# AnnX-RA (RT07313p), Drosophila melanogaster

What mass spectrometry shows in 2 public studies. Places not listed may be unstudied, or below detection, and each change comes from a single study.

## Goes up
salm knockdown vs wild type [indirect flight muscles of adult Drosophila melanogaster]: 2.9x (n=2)

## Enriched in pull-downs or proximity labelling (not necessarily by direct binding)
anti-BRP immunoprecipitation vs IgG control [immunoprecipitates from synaptosome preparations of adult Drosophila melanogaster heads]: 14x (n=4)

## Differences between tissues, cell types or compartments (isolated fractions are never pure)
jump muscle vs flight muscle [Drosophila melanogaster]: 2.4x higher (n=2)